NCF1 Neutrophil cytosolic factor 1 in Sus scrofa

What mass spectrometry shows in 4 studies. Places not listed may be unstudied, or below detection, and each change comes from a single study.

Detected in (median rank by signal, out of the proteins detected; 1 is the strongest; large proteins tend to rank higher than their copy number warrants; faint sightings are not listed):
* airway leukocytes: rank 1200 of 2400 (1 study)
* lung: rank 2100 of 6100 (1 study)
* lung: rank 1500 of 2800 (2 studies, 610 to 2300)